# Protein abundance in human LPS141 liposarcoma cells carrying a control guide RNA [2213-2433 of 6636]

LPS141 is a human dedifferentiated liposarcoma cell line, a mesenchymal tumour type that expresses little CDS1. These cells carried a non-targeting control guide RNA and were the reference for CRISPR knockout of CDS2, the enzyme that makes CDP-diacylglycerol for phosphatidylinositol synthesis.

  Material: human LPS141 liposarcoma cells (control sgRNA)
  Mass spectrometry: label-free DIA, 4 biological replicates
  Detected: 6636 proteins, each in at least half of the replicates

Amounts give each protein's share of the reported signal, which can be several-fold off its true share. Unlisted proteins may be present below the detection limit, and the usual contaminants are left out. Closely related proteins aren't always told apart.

2213. SAFB-like transcription modulator (SLTM) — 54 ppm
2214. Peroxisomal membrane protein PEX14 (PEX14) — 54 ppm
2215. Vacuolar protein sorting-associated protein 28 homolog (VPS28) — 54 ppm
2216. Pleiotropic regulator 1 (PLRG1) — 54 ppm
2217. Protein lin-7 homolog C (LIN7C) — 54 ppm
2218. Serpin B8 (SERPINB8) — 54 ppm
2219. Acyl-coenzyme A thioesterase 1 (ACOT1) — 54 ppm
2220. Sortilin (SORT1) — 53 ppm
2221. Glutaryl-CoA dehydrogenase, mitochondrial (GCDH) — 53 ppm
2222. Immunoglobulin-binding protein 1 (IGBP1) — 53 ppm
2223. CCAAT/enhancer-binding protein zeta (CEBPZ) — 53 ppm
2224. Synaptojanin-2-binding protein (SYNJ2BP) — 53 ppm
2225. DnaJ homolog subfamily C member 9 (DNAJC9) — 53 ppm
2226. Pre-mRNA-splicing factor SPF27 (BCAS2) — 53 ppm
2227. ATPase family gene 2 protein homolog A (AFG2A) — 53 ppm
2228. Ubiquitin carboxyl-terminal hydrolase 24 (USP24) — 53 ppm
2229. U3 small nucleolar ribonucleoprotein protein MPP10 (MPHOSPH10) — 53 ppm
2230. Nestin (NES) — 53 ppm
2231. Myeloid leukemia factor 2 (MLF2) — 53 ppm
2232. Polyhomeotic-like protein 2 (PHC2) — 53 ppm
2233. Leucine-rich repeat flightless-interacting protein 2 (LRRFIP2) — 53 ppm
2234. Myosin light chain 6B (MYL6B) — 53 ppm
2235. Exportin-5 (XPO5) — 53 ppm
2236. Ubiquitin-like-conjugating enzyme ATG3 (ATG3) — 53 ppm
2237. Nuclear envelope integral membrane protein 1 (NEMP1) — 53 ppm
2238. Heterogeneous nuclear ribonucleoprotein L-like (HNRNPLL) — 53 ppm
2239. Serum paraoxonase/arylesterase 2 (PON2) — 53 ppm
2240. NADH dehydrogenase [ubiquinone] 1 alpha subcomplex assembly factor 2 (NDUFAF2) — 53 ppm
2241. Matrilin-2 (MATN2) — 53 ppm
2242. Unconventional myosin-Va (MYO5A) — 53 ppm
2243. DNA-directed RNA polymerase II subunit RPB2 (POLR2B) — 53 ppm
2244. RNA-binding protein 15 (RBM15) — 53 ppm
2245. Mitotic spindle assembly checkpoint protein MAD2A (MAD2L1) — 53 ppm
2246. Heme oxygenase 2 (HMOX2) — 52 ppm
2247. Steroid receptor RNA activator 1 (SRA1) — 52 ppm
2248. Cellular retinoic acid-binding protein 2 (CRABP2) — 52 ppm
2249. Exosome complex component MTR3 (EXOSC6) — 52 ppm
2250. Thioredoxin-related transmembrane protein 4 (TMX4) — 52 ppm
2251. Deoxyhypusine hydroxylase (DOHH) — 52 ppm
2252. MICOS complex subunit MIC25 (CHCHD6) — 52 ppm
2253. NADH-cytochrome b5 reductase 1 (CYB5R1) — 52 ppm
2254. Calcium homeostasis endoplasmic reticulum protein (CHERP) — 52 ppm
2255. Ubiquitin-conjugating enzyme E2 R2 (UBE2R2) — 52 ppm
2256. Ubiquitin-like modifier-activating enzyme ATG7 (ATG7) — 52 ppm
2257. Adrenodoxin, mitochondrial (FDX1) — 52 ppm
2258. AP-3 complex subunit mu-1 (AP3M1) — 52 ppm
2259. STAM-binding protein (STAMBP) — 52 ppm
2260. Large ribosomal subunit protein uL22m (MRPL22) — 52 ppm
2261. Exosome complex exonuclease RRP44 (DIS3) — 52 ppm
2262. Nucleolar protein 11 (NOL11) — 52 ppm
2263. 2',3'-cyclic-nucleotide 3'-phosphodiesterase (CNP) — 52 ppm
2264. Pre-mRNA-splicing factor SYF1 (XAB2) — 52 ppm
2265. Inner centromere protein (INCENP) — 52 ppm
2266. TBC1 domain family member 15 (TBC1D15) — 52 ppm
2267. mRNA cap guanine-N(7) methyltransferase (RNMT) — 51 ppm
2268. 2'-5'-oligoadenylate synthase 3 (OAS3) — 51 ppm
2269. Mitochondrial antiviral-signaling protein (MAVS) — 51 ppm
2270. Mitochondrial dicarboxylate carrier (SLC25A10) — 51 ppm
2271. FMR1-interacting protein NUFIP2 (NUFIP2) — 51 ppm
2272. Oxysterol-binding protein-related protein 3 (OSBPL3) — 51 ppm
2273. Glycine cleavage system H protein, mitochondrial (GCSH) — 51 ppm
2274. Adenosine 5'-monophosphoramidase HINT2 (HINT2) — 51 ppm
2275. Golgi-specific brefeldin A-resistance guanine nucleotide exchange factor 1 (GBF1) — 51 ppm
2276. Visinin-like protein 1 (VSNL1) — 51 ppm
2277. Replication factor C subunit 3 (RFC3) — 51 ppm
2278. WD repeat-containing protein 82 (WDR82) — 51 ppm
2279. Dynamin-like GTPase OPA1, mitochondrial (OPA1) — 51 ppm
2280. Histone deacetylase 3 (HDAC3) — 51 ppm
2281. Ubiquitin-like protein 4A (UBL4A) — 51 ppm
2282. DNA-directed RNA polymerase, mitochondrial (POLRMT) — 51 ppm
2283. Immunity-related GTPase family Q protein (IRGQ) — 51 ppm
2284. UDP-N-acetylglucosamine--peptide N-acetylglucosaminyltransferase 110 kDa subunit (OGT) — 51 ppm
2285. Chromodomain-helicase-DNA-binding protein 7 (CHD7) — 51 ppm
2286. Serine--tRNA ligase, mitochondrial (SARS2) — 51 ppm
2287. BRCA2 and CDKN1A-interacting protein (BCCIP) — 51 ppm
2288. Cell adhesion molecule 1 (CADM1) — 51 ppm
2289. Histone-lysine N-methyltransferase, H3 lysine-36 specific (NSD1) — 51 ppm
2290. Serine hydrolase RBBP9 (RBBP9) — 51 ppm
2291. Huntingtin-interacting protein K (HYPK) — 51 ppm
2292. Putative HLA class I histocompatibility antigen, alpha chain H (HLA-H) — 51 ppm
2293. Protein YIPF4 (YIPF4) — 51 ppm
2294. Superkiller complex protein 2 (SKIC2) — 51 ppm
2295. Profilin-3 (PFN3) — 51 ppm
2296. Sodium- and chloride-dependent taurine transporter (SLC6A6) — 51 ppm
2297. Serine/arginine-rich splicing factor 11 (SRSF11) — 51 ppm
2298. Unconventional myosin-Ie (MYO1E) — 50 ppm
2299. Tensin-3 (TNS3) — 50 ppm
2300. Glutamine--fructose-6-phosphate aminotransferase [isomerizing] 2 (GFPT2) — 50 ppm
2301. Transducin beta-like protein 3 (TBL3) — 50 ppm
2302. Thioredoxin reductase-like selenoprotein T (SELENOT) — 50 ppm
2303. RNA 3'-terminal phosphate cyclase-like protein (RCL1) — 50 ppm
2304. 182 kDa tankyrase-1-binding protein (TNKS1BP1) — 50 ppm
2305. Four and a half LIM domains protein 3 (FHL3) — 50 ppm
2306. Presequence protease, mitochondrial (PITRM1) — 50 ppm
2307. Pogo transposable element with ZNF domain (POGZ) — 50 ppm
2308. Nuclear pore glycoprotein p62 (NUP62) — 50 ppm
2309. Arginine and glutamate-rich protein 1 (ARGLU1) — 50 ppm
2310. Exosome complex component RRP45 (EXOSC9) — 50 ppm
2311. Beta-galactosidase (GLB1) — 50 ppm
2312. Lanosterol synthase (LSS) — 50 ppm
2313. Heat shock factor protein 1 (HSF1) — 50 ppm
2314. Low-density lipoprotein receptor (LDLR) — 50 ppm
2315. Plasminogen receptor (KT) (PLGRKT) — 50 ppm
2316. Thymocyte nuclear protein 1 (THYN1) — 50 ppm
2317. Uveal autoantigen with coiled-coil domains and ankyrin repeats (UACA) — 50 ppm
2318. 14 kDa phosphohistidine phosphatase (PHPT1) — 50 ppm
2319. CTD small phosphatase-like protein 2 (CTDSPL2) — 50 ppm
2320. Nuclear receptor-binding protein (NRBP1) — 50 ppm
2321. Small nuclear ribonucleoprotein E (SNRPE) — 50 ppm
2322. Ribosomal protein uL30-like (RPL7L1) — 50 ppm
2323. Ferrochelatase, mitochondrial (FECH) — 50 ppm
2324. Lipolysis-stimulated lipoprotein receptor (LSR) — 50 ppm
2325. Tumor necrosis factor alpha-induced protein 2 (TNFAIP2) — 50 ppm
2326. RNA-binding protein PNO1 (PNO1) — 50 ppm
2327. Deubiquitinase OTUD6B (OTUD6B) — 50 ppm
2328. Chromosome alignment-maintaining phosphoprotein 1 (CHAMP1) — 50 ppm
2329. Notchless protein homolog 1 (NLE1) — 50 ppm
2330. Large ribosomal subunit protein mL54 (MRPL54) — 49 ppm
2331. Ubiquitin-conjugating enzyme E2 W (UBE2W) — 49 ppm
2332. NADH dehydrogenase [ubiquinone] 1 alpha subcomplex subunit 8 (NDUFA8) — 49 ppm
2333. Transmembrane protein 65 (TMEM65) — 49 ppm
2334. Translation machinery-associated protein 16 (TMA16) — 49 ppm
2335. Metastasis-associated protein MTA1 (MTA1/MTA3) — 49 ppm
2336. BAR/IMD domain-containing adapter protein 2 (BAIAP2) — 49 ppm
2337. Secretory carrier-associated membrane protein 3 (SCAMP3) — 49 ppm
2338. Phospholipase A-2-activating protein (PLAA) — 49 ppm
2339. Carnitine O-palmitoyltransferase 2, mitochondrial (CPT2) — 49 ppm
2340. Myc box-dependent-interacting protein 1 (BIN1/BIN2) — 49 ppm
2341. Cullin-4A (CUL4A) — 49 ppm
2342. Ergosterol biosynthetic protein 28 homolog (ERG28) — 49 ppm
2343. Tricarboxylate transport protein, mitochondrial (SLC25A1) — 49 ppm
2344. U3 small nucleolar RNA-associated protein NOL7 (NOL7) — 49 ppm
2345. BRISC complex subunit Abraxas 2 (ABRAXAS2) — 49 ppm
2346. Dynactin subunit 6 (DCTN6) — 49 ppm
2347. Serine/threonine-protein kinase LATS1 (LATS1) — 49 ppm
2348. Chaperone Ric-8A (RIC8A) — 49 ppm
2349. NADH dehydrogenase [ubiquinone] iron-sulfur protein 2, mitochondrial (NDUFS2) — 49 ppm
2350. TP53-binding protein 1 (TP53BP1) — 49 ppm
2351. Nuclear pore complex protein Nup107 (NUP107) — 49 ppm
2352. Hepatoma-derived growth factor-related protein 3 (HDGFL3) — 49 ppm
2353. Transcriptional coactivator YAP1 (YAP1) — 49 ppm
2354. Protein phosphatase inhibitor 2 (PPP1R2) — 49 ppm
2355. General transcription factor IIF subunit 2 (GTF2F2) — 49 ppm
2356. SLC35A4 upstream open reading frame protein (SLC35A4) — 49 ppm
2357. V-type proton ATPase subunit D (ATP6V1D) — 49 ppm
2358. ATP-dependent RNA helicase SUPV3L1, mitochondrial (SUPV3L1) — 49 ppm
2359. Putative hydrolase DDAH2 (DDAH2) — 49 ppm
2360. Large ribosomal subunit protein mL37 (MRPL37) — 49 ppm
2361. RNA-binding protein 10 (RBM10) — 49 ppm
2362. Oxysterol-binding protein-related protein 9 (OSBPL9) — 49 ppm
2363. Small kinetochore-associated protein (KNSTRN) — 49 ppm
2364. Cap-specific mRNA (nucleoside-2'-O-)-methyltransferase 1 (CMTR1) — 49 ppm
2365. Sorting nexin-12 (SNX12) — 48 ppm
2366. Collagen alpha-2(VI) chain (COL6A2) — 48 ppm
2367. Protein SCO1 homolog, mitochondrial (SCO1) — 48 ppm
2368. Brefeldin A-inhibited guanine nucleotide-exchange protein 1 (ARFGEF1) — 48 ppm
2369. Sequestosome-1 (SQSTM1) — 48 ppm
2370. Protein NipSnap homolog 3A (NIPSNAP3A) — 48 ppm
2371. Protein disulfide-isomerase A5 (PDIA5) — 48 ppm
2372. Ubiquitin-associated domain-containing protein 2 (UBAC2) — 48 ppm
2373. Small ribosomal subunit protein bS6m (MRPS6) — 48 ppm
2374. Serine/threonine-protein kinase 26 (STK26) — 48 ppm
2375. N-acetyl-D-glucosamine kinase (NAGK) — 48 ppm
2376. Ras-related protein Rab-11A (RAB11A) — 48 ppm
2377. Protein PALS2 (PALS2) — 48 ppm
2378. Pterin-4-alpha-carbinolamine dehydratase (PCBD1) — 48 ppm
2379. Methionine aminopeptidase 2 (METAP2) — 48 ppm
2380. Bromodomain-containing protein 4 (BRD4) — 48 ppm
2381. Queuine tRNA-ribosyltransferase accessory subunit 2 (QTRT2) — 48 ppm
2382. Gephyrin (GPHN) — 48 ppm
2383. Alpha-synuclein (SNCA) — 48 ppm
2384. Nuclear transcription factor Y subunit gamma (NFYC) — 48 ppm
2385. Fanconi anemia group D2 protein (FANCD2) — 48 ppm
2386. Protein Red (IK) — 48 ppm
2387. SH3 domain-binding protein 4 (SH3BP4) — 48 ppm
2388. Polyamine-transporting ATPase 13A2 (ATP13A2) — 48 ppm, found in 3 of 4
2389. Glycogen phosphorylase, liver form (PYGL) — 48 ppm
2390. Lipase maturation factor 2 (LMF2) — 48 ppm
2391. Protein scribble homolog (SCRIB) — 48 ppm
2392. Phospholipid phosphatase 2 (PLPP2) — 48 ppm
2393. Mitochondrial fission 1 protein (FIS1) — 48 ppm
2394. Vacuolar protein sorting-associated protein 16 homolog (VPS16) — 48 ppm
2395. ATP-binding cassette sub-family F member 2 (ABCF2) — 48 ppm
2396. Osteoclast-stimulating factor 1 (OSTF1) — 48 ppm
2397. Proteasome activator complex subunit 4 (PSME4) — 48 ppm
2398. Rab-like protein 6 (RABL6) — 47 ppm
2399. Calcium/calmodulin-dependent protein kinase type II subunit gamma (CAMK2G/CAMK2D) — 47 ppm
2400. Queuine tRNA-ribosyltransferase catalytic subunit 1 (QTRT1) — 47 ppm
2401. Large ribosomal subunit protein mL53 (MRPL53) — 47 ppm
2402. RNA polymerase II subunit A C-terminal domain phosphatase (CTDP1) — 47 ppm
2403. Kanadaptin (SLC4A1AP) — 47 ppm
2404. Nucleoredoxin (NXN) — 47 ppm
2405. Triple QxxK/R motif-containing protein (TRIQK) — 47 ppm
2406. Large ribosomal subunit protein bL9m (MRPL9) — 47 ppm
2407. Cilia- and flagella-associated protein 90 (CFAP90) — 47 ppm, found in 3 of 4
2408. Malonyl-CoA-acyl carrier protein transacylase, mitochondrial (MCAT) — 47 ppm
2409. Nicastrin (NCSTN) — 47 ppm
2410. KH homology domain-containing protein 4 (KHDC4) — 47 ppm
2411. Leucine zipper transcription factor-like protein 1 (LZTFL1) — 47 ppm
2412. Nuclear transcription factor Y subunit beta (NFYB) — 47 ppm
2413. Dihydropteridine reductase (QDPR) — 47 ppm
2414. Erbin (ERBIN) — 47 ppm
2415. Nipped-B-like protein (NIPBL) — 47 ppm
2416. Ubiquitin carboxyl-terminal hydrolase 4 (USP4/USP15) — 47 ppm
2417. U6 snRNA-associated Sm-like protein LSm3 (LSM3) — 47 ppm
2418. ATP-dependent DNA/RNA helicase DHX36 (DHX36) — 47 ppm
2419. HBS1-like protein (HBS1L) — 47 ppm
2420. V-type proton ATPase subunit C 1 (ATP6V1C1) — 47 ppm
2421. Testis-expressed protein 10 (TEX10) — 47 ppm
2422. Importin-11 (IPO11) — 47 ppm
2423. Phosphatidylinositol-3-phosphatase SAC1 (SACM1L) — 47 ppm
2424. Acid ceramidase (ASAH1) — 47 ppm
2425. Parafibromin (CDC73) — 47 ppm
2426. Ribosomal protein S6 kinase alpha-1 (RPS6KA1) — 47 ppm
2427. Lysosomal protective protein (CTSA) — 47 ppm
2428. Galectin-8 (LGALS8) — 47 ppm
2429. Probable ATP-dependent RNA helicase DDX56 (DDX56) — 47 ppm
2430. Tensin-2 (TNS2/TNS3) — 46 ppm
2431. Protein argonaute-2 (AGO2) — 46 ppm
2432. CD276 antigen (CD276) — 46 ppm
2433. Inactive hydroxysteroid dehydrogenase-like protein 1 (HSDL1) — 46 ppm